Title: Homo sapiens Coiled-coil domain-containing protein 71 (CCDC71)

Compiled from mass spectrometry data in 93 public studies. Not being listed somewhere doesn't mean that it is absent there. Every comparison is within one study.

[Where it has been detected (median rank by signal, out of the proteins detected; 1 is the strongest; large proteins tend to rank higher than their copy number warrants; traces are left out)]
• MEG-01 cells	rank 560 of 7400 (1 study)
• glioma stem cells	rank 580 of 7000 (1 study)
• H441 cells	rank 650 of 7600 (1 study)
• iPSC-derived dopaminergic neurons	rank 740 of 8800 (1 study)
• SK-MEL-2 cells	rank 670 of 6600 (1 study)
• LPS141 cells	rank 800 of 6600 (1 study)
• BE(2)-C cells	rank 1000 of 7400 (1 study)
• testis	rank 680 of 2000 (1 study)
• brain organoids (Homo sapiens with Oropouche virus)	rank 1100 of 5200 (1 study)
• HEK293 Flp-In cells	rank 1700 of 8400 (1 study)
• MCF10A cells	rank 2100 of 6800 (2 studies, 1600 to 2600)
• Kasumi-1 cells	rank 1800 of 4500 (1 study)
• THP-1 macrophages	rank 2500 of 5500 (2 studies, 1700 to 3300)
• PANC-1 cells	rank 3100 of 7800 (1 study)
• liver metastasis	rank 2900 of 7000 (1 study)
• cardiac endothelial cells	rank 3300 of 8400 (1 study)
• LNCaP cells	rank 3200 of 7800 (2 studies, 1800 to 4600)
• NCI-H660 cells	rank 3700 of 9500 (1 study)
• KM12 cells	rank 3200 of 6700 (1 study)
• VL-17A cells	rank 3100 of 6100 (1 study)
• aortic endothelial cells	rank 3700 of 8600 (1 study)
• CD4+ T cells	rank 3500 of 7700 (1 study)
• MIA PaCa-2 cells	rank 3600 of 7700 (2 studies, 3300 to 3800)
• HEK293T cells	rank 3700 of 7800 (3 studies, 970 to 5400)
• SUM159PT cells	rank 3200 of 5500 (1 study)
• mesenchymal stem cells	rank 3600 of 6800 (1 study)
• HUVEC	rank 4100 of 8500 (1 study)
• SH-SY5Y cells	rank 4100 of 8500 (4 studies, 810 to 5600)
• fibroblasts	rank 4000 of 7600 (1 study)
• skin tumor	rank 3700 of 6500 (1 study)
• Huh7 cells	rank 4600 of 9800 (3 studies, 4300 to 7200)
• brain endothelial cells	rank 4300 of 8500 (1 study)
• lung endothelial cells	rank 4300 of 8500 (1 study)
• SW1463 cells	rank 4400 of 8600 (1 study)
• kidney endothelial cells	rank 4500 of 8500 (1 study)
• blood outgrowth endothelial cells	rank 4400 of 8300 (1 study)
• liver endothelial cells	rank 4500 of 8400 (1 study)
• iPSC-derived cardiomyocytes	rank 5300 of 11000 (1 study)
• HAP1 cells	rank 4400 of 7100 (3 studies, 1400 to 5600)
• embryonic stem cells	rank 4700 of 8100 (4 studies, 4400 to 5600)
• embryoid bodies	rank 5100 of 9500 (1 study)
• iPSC-derived cardiac cells	rank 4400 of 6800 (1 study)
• induced pluripotent stem cells	rank 4800 of 7800 (4 studies, 2700 to 5100)
• SEM cells	rank 4900 of 8100 (1 study)
• Flp-In T-REx 293 cells	rank 5000 of 8300 (1 study)
• endothelial colony forming cells	rank 5000 of 8300 (1 study)
• D283 Med cells	rank 5500 of 9600 (1 study)
• medulloblastoma	rank 5200 of 8200 (1 study)
• medulloblastoma tumor	rank 5200 of 8300 (1 study)
• HCT116 cells	rank 5800 of 8700 (3 studies, 3700 to 6500)
• PC-3 cells	rank 6000 of 9000 (1 study)
• prostate cancer cells	rank 6300 of 9600 (1 study)
• JJN-3 cells	rank 5900 of 8400 (1 study)
• KCNR cells	rank 6000 of 8700 (1 study)
• SK-MEL-28 cells	rank 6900 of 11000 (1 study)
• 1321N1 cells	rank 6900 of 11000 (1 study)

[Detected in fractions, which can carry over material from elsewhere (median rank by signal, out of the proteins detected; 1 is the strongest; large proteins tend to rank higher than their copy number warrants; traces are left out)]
• iPSC-derived cardiac fibroblast matrix, decellularized extracellular matrix	rank 400 of 5700 (1 study)

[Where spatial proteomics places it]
• nucleus	HEK293 cells, iNeurons
• nucleus, including speckles	NCI-H322 cells
• nucleus, including nucleolus	U251 cells

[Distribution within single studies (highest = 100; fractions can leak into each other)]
• biliary tract cancer cell lines 100, central nervous system cancer cell lines 91, endometrium cancer cell lines 89, prostate cancer cell lines 82, down to haematopoietic and lymphoid cancer cell lines 38
• fractions of neural stem cells: cytosol 100, whole 45, nucleus 39

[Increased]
• laser-microdissected epithelial cells from human fallopian tube lesions and high-grade serous carcinoma | invasive carcinoma vs FOXJ1-negative epithelium | 1.8x (n=6)
• human HEK293T cells | cPDS vs untreated | 1.9x (n=5)
• human HEK293T cells | MLN4924 vs DMSO in complete medium | 2.2x (n=4)
• human HFFF-TERT fibroblasts | MG132 (from 2 h after infection) vs no MG132, in vaccinia virus infection at 12 h | 1.4x (n=3)
• human Ff-I01 iPSCs differentiated into hepatocyte-like cells in 2D culture | day 11 of differentiation vs day 0 iPSCs | 1.4x (n=3)

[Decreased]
• primary B cells isolated from human peripheral blood and cultured | EBV infection (2 days) vs uninfected | 1.4x (n=3)
• primary B cells isolated from human peripheral blood and cultured | EBV infection (4 days) vs uninfected | 2.2x (n=3)
• primary B cells isolated from human peripheral blood and cultured | EBV infection (7 days) vs uninfected | 2.2x (n=3)
• primary B cells isolated from human peripheral blood and cultured | EBV infection (14 days) vs uninfected | 1.9x (n=3)
• primary B cells isolated from human peripheral blood and cultured | EBV infection (28 days) vs uninfected | 2x (n=3)
• brain organoids derived from human induced pluripotent stem cells | prototypic OROV BeAn infection vs mock | 1.9x (n=3)
• cultured human cells | covalent PIN1 inhibitor CL41 vs DMSO | 1.4x (n=2)
• NP-40-insoluble fraction of human IMR90 lung fibroblasts | replicative senescent vs proliferative | 1.8x (n=4)
• H9 human embryonic stem cells differentiating into induced neurons by NGN2 induction | day 2 vs day 0 of neuronal differentiation | 1.5x (n=2)
• H9 human embryonic stem cells differentiating into induced neurons by NGN2 induction | day 4 vs day 0 of neuronal differentiation | 1.6x (n=2)
• H9 human embryonic stem cells differentiating into induced neurons by NGN2 induction | day 6 vs day 0 of neuronal differentiation | 1.7x (n=2)
• H9 human embryonic stem cells differentiating into induced neurons by NGN2 induction | day 10 vs day 0 of neuronal differentiation | 1.3x (n=2)
• H9 human embryonic stem cells differentiating into induced neurons by NGN2 induction | day 12 vs day 0 of neuronal differentiation | 1.5x (n=2)
• human iPSC-derived cells carrying doxycycline-inducible NGN2, cultured feeder-free | day 7 of neuronal induction vs undifferentiated iPSCs | 1.8x (n=3)
• human iPSC-derived cells carrying doxycycline-inducible NGN2, cultured feeder-free | day 14 of neuronal induction vs undifferentiated iPSCs | 1.7x (n=3)
• human induced pluripotent stem cells differentiated into keratinocytes in culture | day 17 of differentiation vs day 0 | 2x (n=5)
• human KOLF2.1J iPSCs differentiated into neurons in culture | day 10 of neuronal differentiation vs undifferentiated iPSCs | 2.3x (n=5)
• human KOLF2.1J iPSCs differentiated into neurons in culture | day 14 of neuronal differentiation vs undifferentiated iPSCs | 4.9x (n=5)
• human Ff-I01 iPSCs differentiated into hepatocyte-like cells in 2D culture | day 21 of differentiation vs day 0 iPSCs | 2.5x (n=3)
• human jejunal enteroids derived from adult stem cells | apical-out suspension culture vs Matrigel culture, both in differentiation medium for 6 days | quantified only in Matrigel enteroids (n=4)
• human MCF7 breast cancer cells | STARD7 shRNA knockdown vs control shRNA | 2.8x (n=3)
• human MCF7 breast cancer cells | long-term estrogen-deprived (LTED) vs parental, both serum-starved and unstimulated | quantified only in parental 0 min (n=3)
• human MDA-MB-231 breast cancer cells | palbociclib (7 days) vs DMSO, serum-free medium for the last 24 h | 1.4x (n=3)
• human SH-SY5Y neuroblastoma cells | differentiation for 10 days vs undifferentiated, wild type | 1.7x (n=3)
• human VL-17A cells (HepG2 derivative overexpressing alcohol dehydrogenase and CYP2E1) | 100 mM ethanol for 48 h vs untreated | 1.5x (n=5)

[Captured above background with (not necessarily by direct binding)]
• engineered vascular tissues (fibrin-based 3D hydrogels) from primary human aortic smooth muscle cells, deglycosylated | guanidine-extracted ECM-enriched fraction vs tissue lysis buffer soluble fraction | 11x (n=7)
• streptavidin BioID pull-downs from human HEK293 T-REx Flp-In cells | BirA*-CAPAM pull-down vs BirA* alone | quantified only in CAPAM bait (n=3)
• human 293T cells | organic solvent extraction followed by Ti4+-IMAC capture vs total cell lysate | quantified only in Ti4+-IMAC capture (n=3)
• streptavidin pull-downs of biotinylated proteins from human HEK293T cells transiently expressing APEX2 fusion proteins | GPER1-APEX2 with estradiol vs APEX2-NES control | 2.6x (n=3)
• streptavidin pull-downs after antibody-targeted ProtA-Turbo biotinylation in human U937 cells | H3K9me3-targeted ProtA-Turbo vs IgG-targeted control | 4.5x (n=3)

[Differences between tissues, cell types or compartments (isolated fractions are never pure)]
• Homo sapiens HEK293F cells | nuclear fraction vs cytoplasmic fraction | quantified only in nucleus input (n=4)
• human neural stem cells | nucleus vs cytosol | 2.6x lower (n=4)

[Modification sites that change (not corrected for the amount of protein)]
• K291 acetylation (Q8IV32): human HAP1 cells | MS-275 (3 µM, 24 h) vs untreated | 1.8x higher (n=3)
• S208 phosphorylation (Q8IV32): human MIA PaCa-2 pancreatic cancer cells | MRTX1257 (24 h) vs DMSO | 2.4x lower (n=4)
• S208 phosphorylation (Q8IV32): human PANC-1 pancreatic carcinoma cells | vvDD-IL2 vaccinia virus infection vs mock | 2.3x lower (n=4)
• S208 phosphorylation (Q8IV32): human pancreatic ductal adenocarcinoma cells | copanlisib (24 h) vs vehicle control (24 h) | 2.6x lower (n=3)
• S208 phosphorylation (Q8IV32): human pancreatic ductal adenocarcinoma cells | copanlisib plus subasumstat (24 h) vs vehicle control (24 h) | 2.1x lower (n=3)
• S208 phosphorylation (Q8IV32): human RPE1 epithelial cells | DYRK1B-SFB overexpression (doxycycline, 36 h) vs DYRK1B control line | 3.1x lower (n=2)
• S208 phosphorylation (Q8IV32): human RPE-1 retinal pigment epithelial cells | DYRK1A(WT)-SFB overexpression vs parental | 2.1x lower (n=4)
• S208 phosphorylation (Q8IV32): human RPE-1 retinal pigment epithelial cells | kinase-dead DYRK1A(K188R)-SFB vs wild-type DYRK1A-SFB overexpression | 1.9x higher (n=4)
• S208 phosphorylation (Q8IV32): human pluripotent stem cells differentiating into cerebral organoids | 8 days vs 0 min of differentiation | 1.4x lower (n=4)
• S264 phosphorylation (Q8IV32): human SW-480 colorectal adenocarcinoma cells | LB-100 (4 µM, 12 h) vs untreated | 1.9x lower (n=4)
• S97 phosphorylation (Q8IV32): human cardiac myocytes (HCM) in culture | 10% serum (10 min) vs untreated | 6.6x higher (n=4)
• S97 phosphorylation (Q8IV32): human pluripotent stem cells differentiating into cerebral organoids | 8 days vs 0 min of differentiation | 1.5x lower (n=4)